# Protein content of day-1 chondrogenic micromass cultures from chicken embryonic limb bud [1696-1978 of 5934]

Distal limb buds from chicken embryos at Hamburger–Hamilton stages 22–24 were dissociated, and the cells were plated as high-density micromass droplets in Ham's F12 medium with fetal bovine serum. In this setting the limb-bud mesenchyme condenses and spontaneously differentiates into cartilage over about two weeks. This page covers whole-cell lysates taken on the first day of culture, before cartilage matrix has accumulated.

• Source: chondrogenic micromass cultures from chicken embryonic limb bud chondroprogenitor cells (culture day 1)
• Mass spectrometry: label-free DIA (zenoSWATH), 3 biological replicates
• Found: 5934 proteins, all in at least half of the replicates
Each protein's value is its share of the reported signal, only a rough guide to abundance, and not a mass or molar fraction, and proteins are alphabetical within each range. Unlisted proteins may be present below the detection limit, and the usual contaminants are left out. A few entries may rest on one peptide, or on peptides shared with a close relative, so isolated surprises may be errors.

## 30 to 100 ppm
Symbol	Name
A0A1D5NXZ5	4_1_CTD domain-containing protein
A0A1D5P000	HEAT repeat-containing protein 1
A0A1D5P5W8	Uncharacterized protein
A0A1D5P8E9	Uncharacterized protein
A0A3Q2TSX7	Dynein axonemal-associated protein 1
A0A3Q2TYW1	Uncharacterized protein
A0A3Q2U150	Uncharacterized protein
A0A3Q2U335	ADF-H domain-containing protein
A0A3Q2U578	Histone H3
A0A3Q2U7J0	Protein FAM136A
A0A3Q2UE34	AIRS_C domain-containing protein
A0A3Q2UHC9	Uncharacterized protein
A0A3Q3A5U5	Mitochondrial ribosomal protein S24
A0A3Q3AC89	N6-L-threonylcarbamoyladenine synthase
A0A3Q3AT23	SAP domain-containing protein
A4ZZ65	Calpain
AAAS	WD_REPEATS_REGION domain-containing protein
ACSL3	AMP-binding domain-containing protein
ADSS	Adenylosuccinate synthetase isozyme 2
AGK	DAGKc domain-containing protein
AGPAT3	PlsC domain-containing protein
AGPS	Alkylglycerone-phosphate synthase
AHCYL2	AdoHcyase_NAD domain-containing protein
AMPD2	AMP deaminase
ANAPC1	Anaphase-promoting complex subunit 1
ANKFY1	Uncharacterized protein
APOA1BP	NAD(P)H-hydrate epimerase
ARFGAP3	Arf-GAP domain-containing protein
ARHGAP17	Uncharacterized protein
ARHGEF6	Rho guanine nucleotide exchange factor 6
ATG3	Autophagy_act_C domain-containing protein
ATL1	GB1/RHD3-type G domain-containing protein
ATP6V0D1	V-type proton ATPase subunit
ATRX	ATP-dependent helicase ATRX
BABAM1	Uncharacterized protein
BAK1	Uncharacterized protein
BCAR3	Fcf2 domain-containing protein
BCAS2	Pre-mRNA-splicing factor SPF27
BCCIP	Protein BCCIP homolog
BICC1	SAM domain-containing protein
C33H12orf10	Uncharacterized protein
C5H14ORF169	Bifunctional lysine-specific demethylase and histidyl-hydroxylase
CAPN1	Calcium-activated neutral proteinase 1
CARHSP1	CSD domain-containing protein
CCDC25	Coiled-coil domain-containing protein 25
CDK2	Cyclin dependent kinase 2
CEBPZ	CBF domain-containing protein
CEPT1	Choline/ethanolaminephosphotransferase 1
CHMP1B	Charged multivesicular body protein 1b
CLPP	Uncharacterized protein
CNIH4	Uncharacterized protein
CNPY3	DUF3456 domain-containing protein
COX20	Cytochrome c oxidase assembly protein COX20, mitochondrial
CPD	Carboxypeptidase D
CPSF2	Cleavage and polyadenylation specificity factor subunit 2
CRNKL1	Uncharacterized protein
CRYM	Ketimine reductase mu-crystallin
CSTF1	Cleavage stimulation factor 50 kDa subunit
CTDSPL2	CTD small phosphatase-like protein 2
CTSA	Carboxypeptidase
CTTN	SH3 domain-containing protein
CWF19L1	Uncharacterized protein
CYB5R2	NADH-cytochrome b5 reductase
CYGB	Cytoglobin
CYTB	Cytochrome b
DAP3	Uncharacterized protein
DARS2	AA_TRNA_LIGASE_II domain-containing protein
DCUN1D2	DCN1-like protein
DDX24	RNA helicase
DDX47	RNA helicase
DHX36	RNA helicase
DIEXF	Digestive organ expansion factor homolog
DLG1	Uncharacterized protein
DNAJC3	DnaJ homolog subfamily C member 3
DOCK1	Uncharacterized protein
DRG2	Uncharacterized protein
DYNC1LI2	Dynein light intermediate chain
E1BV10	Chromosome alignment maintaining phosphoprotein 1
EBNA1BP2	Uncharacterized protein
EHD4	Uncharacterized protein
EMC8	MPN domain-containing protein
ERLIN1	PHB domain-containing protein
F1NQU1	Kelch repeat and BTB domain containing 11
FADS2	Delta-6 fatty acid desaturase
FAM120C	Uncharacterized protein
FAM169A	Uncharacterized protein
FAM3C	Protein FAM3C
FAM49B	DUF1394 domain-containing protein
FBXO22	FIST_C domain-containing protein
FKBP51	Peptidylprolyl isomerase
FKBP8	Peptidylprolyl isomerase
FMNL2	Uncharacterized protein
FSTL1	Uncharacterized protein
GABPA	Uncharacterized protein
GEMIN2	Gem-associated protein 2
GIPC1	PDZ domain-containing protein
GLIPR2	SCP domain-containing protein
GLT8D1	Uncharacterized protein
GMPPB	NTP_transferase domain-containing protein
GNL2	Nucleolar GTP-binding protein 2
GOLGB1	Uncharacterized protein
GOSR1	Golgi SNAP receptor complex member 1
GRB2	Growth factor receptor-bound protein 2
GSS	Glutathione synthetase
GTF2F2	General transcription factor IIF subunit 2
HAT1	Histone acetyltransferase type B catalytic subunit
HDHD2	STAS domain-containing protein
HEXB	Beta-hexosaminidase
HIBCH	3-hydroxyisobutyryl-CoA hydrolase, mitochondrial
HMOX2	Heme oxygenase
HNRNPLL	Uncharacterized protein
IAH1	SGNH_hydro domain-containing protein
IMP3	S4 RNA-binding domain-containing protein
INTS10	Integrator complex subunit 10
INTS11	Cleavage and polyadenylation-specific factor 3-like protein
INTS3	Uncharacterized protein
INTS4	Uncharacterized protein
IST1	IST1 homolog
ITGB2	Integrin beta
KCTD1	BTB domain-containing protein
KDM1A	Lysine-specific histone demethylase
KDM3B	JmjC domain-containing protein
KIF16B	Uncharacterized protein
KIF21A	Uncharacterized protein
KPNA4	Importin subunit alpha
KRT18	IF rod domain-containing protein
LAMTOR2	Robl_LC7 domain-containing protein
LAMTOR3	Ragulator complex protein LAMTOR3
LARP1	HTH La-type RNA-binding domain-containing protein
LAS1L	Uncharacterized protein
LIG3	DNA ligase
LIMS1	LIM domain-containing protein
LLGL1	Uncharacterized protein
LOC107051197	Brix domain-containing protein
LOC420807	Uncharacterized protein
LOC424401	14 kDa phosphohistidine phosphatase
LOC772071	ENTH domain-containing protein
LRP1	Low-density lipoprotein receptor-related protein 1
LRRC47	B3_4 domain-containing protein
LUC7L	Uncharacterized protein
MAB21L2	Truncated MAB21L2
MAP4K4	Uncharacterized protein
MAPKAPK2	Non-specific serine/threonine protein kinase
MARCKSL1	Uncharacterized protein
MAST2	Non-specific serine/threonine protein kinase
MBD3	MBD domain-containing protein
MESDC2	LDLR chaperone MESD
MFN2	Dynamin-type G domain-containing protein
MIA3	SH3 domain-containing protein
MPC2	Mitochondrial pyruvate carrier
MPI	Mannose-6-phosphate isomerase
MPST	Uncharacterized protein
MRPL18	Uncharacterized protein
MRPL2	60S ribosomal protein L8
MRPL21	Uncharacterized protein
MRPL27	Uncharacterized protein
MRPL28	39S ribosomal protein L28, mitochondrial
MRPL30	39S ribosomal protein L30, mitochondrial
MRPL39	TGS domain-containing protein
MRPL45	Tim44 domain-containing protein
MRPL47	Uncharacterized protein
MRPS23	MRP-S23 domain-containing protein
MRPS34	Uncharacterized protein
MSI1	Uncharacterized protein
MUT	Methylmalonyl-CoA isomerase
MYH15	Uncharacterized protein
NAA16	TPR_REGION domain-containing protein
NAA40	N-alpha-acetyltransferase 40
NCAPG	Cnd3 domain-containing protein
NCBP2	Nuclear cap-binding protein subunit 2
NDUFB10	Complex I-PDSW
NDUFB4	Complex I-B15
NDUFS4	NADH dehydrogenase [ubiquinone] iron-sulfur protein 4, mitochondrial
NEMF	Uncharacterized protein
NFRKB	NFRKB_winged domain-containing protein
NIP7	60S ribosome subunit biogenesis protein NIP7 homolog
NMRAL1	NmrA-like family domain-containing protein 1
NOC4L	Nucleolar complex protein 4 homolog
NOVA1	Uncharacterized protein
NTMT1	Uncharacterized protein
NUDCD1	NudC domain-containing protein 1
NUMA	Nuclear mitotic apparatus protein
NUP160	Uncharacterized protein
NUP37	WD_REPEATS_REGION domain-containing protein
NUP43	Nucleoporin 43
NXF1	Uncharacterized protein
O57660	Enoyl-CoA hydratase
OSBP	Oxysterol-binding protein
OSBPL10	Oxysterol-binding protein
P3H3	WD_REPEATS_REGION domain-containing protein
P3H4	Uncharacterized protein
PAPSS2	3'-phosphoadenosine-5'-phosphosulfate synthase
PDCD6	Uncharacterized protein
PELI3	Uncharacterized protein
pfk	ATP-dependent 6-phosphofructokinase
PHACTR2	Phosphatase and actin regulator
PITRM1	Pitrilysin metalloproteinase 1
PLCG1	1-phosphatidylinositol 4,5-bisphosphate phosphodiesterase gamma
PMPCA	Alpha-MPP
PMVK	Phosphomevalonate kinase
POLDIP2	ApaG domain-containing protein
PPARGC1A	Peroxisome proliferator-activated receptor gamma coactivator 1-alpha
PPIC	PPIase cyclophilin-type domain-containing protein
PPP1CC	Serine/threonine-protein phosphatase
PPP1R21	Coiled-coil domain-containing protein 128
PPP3CA	Serine/threonine-protein phosphatase
PPP4R3A	SMK-1 domain-containing protein
PPT1	Palmitoyl-protein hydrolase 1
PRPF4B	PRP4 pre-mRNA-processing factor 4 homolog
PTK2	Non-specific protein-tyrosine kinase
PTPN1	Protein-tyrosine-phosphatase
PTPN2	Uncharacterized protein
PTRH2	Aminoacyl-tRNA hydrolase
PUS7	TRUD domain-containing protein
PYC	Pyruvate carboxylase
Q90WF0	CgABP260
Q9PS17	Puromycin-sensitive aminopeptidase isozyme II
R4GH93	Metastasin
Rab23	Ras-related protein Rab-23
RAB4A	Ras-related protein Rab-4
RABL6	Uncharacterized protein
RAD23A	UV excision repair protein RAD23
RAE1	Rae1 protein homolog
rap	Receptor-associated protein
RBM19	Uncharacterized protein
RBMS1	Uncharacterized protein
RBMS1	Uncharacterized protein
RCJMB04_10l13	Kinesin-like protein
RCJMB04_11a23	small monomeric GTPase
RCJMB04_18o16	WD_REPEATS_REGION domain-containing protein
RCJMB04_23h2	Serine/threonine-protein phosphatase
RCJMB04_33k2	Trafficking protein particle complex subunit 4
RCJMB04_3p9	TraB domain-containing protein
RCOR1	REST corepressor 3
RIDA	2-iminobutanoate/2-iminopropanoate deaminase
RPP30	Uncharacterized protein
RRAS	Uncharacterized protein
RRP7A	RRP7 domain-containing protein
RWDD1	RWD domain-containing protein
SCAMP1	Secretory carrier-associated membrane protein
SEL1L	Fibronectin type-II domain-containing protein
SF3B6	RRM domain-containing protein
SLC25A20	Uncharacterized protein
SLC30A7	Zinc transporter 7
SMAP1	Arf-GAP domain-containing protein
SMN	Survival motor neuron protein
SNRPF	Sm protein F
STRN	WD_REPEATS_REGION domain-containing protein
STRN3	WD_REPEATS_REGION domain-containing protein
SUPT6H	Transcription elongation factor spt6
TARS2	Threonyl-tRNA synthetase
TCOF1	LisH domain-containing protein
TEX10	Testis-expressed protein 10 homolog
TFCP2	CCP2 transcription factor
TGFB1I1	Paxillin
THOC7	THO complex subunit 7 homolog
THUMPD3	THUMP domain-containing protein
TIPRL	TIP41-like protein
TMEM167B	Protein kish-B
TMEM263	Transmembrane protein 263
TMEM87B	Uncharacterized protein
TNFRSF21	Uncharacterized protein
TOP3B	DNA topoisomerase
TROVE2	TROVE domain-containing protein
TSPAN6	Tetraspanin
UBE2O	UBC core domain-containing protein
UBE3A	Ubiquitin-protein ligase E3A
UBR7	UBR-type domain-containing protein
UBTF	Uncharacterized protein
UNC119B	GMP_PDE_delta domain-containing protein
UPF2	Uncharacterized protein
USP24	Ubiquitinyl hydrolase 1
USP9Y	Ubiquitinyl hydrolase 1
UTP6	Uncharacterized protein
VPS45	Uncharacterized protein
VPS4A	Vesicle-fusing ATPase
VTA1	Uncharacterized protein
WDR26	Uncharacterized protein
YARS2	Tyrosine--tRNA ligase
YME1L1	AAA domain-containing protein
YTHDF3	YTH domain-containing protein
ZC3H15	Zinc finger CCCH domain-containing protein 15
ZC3HC1	Uncharacterized protein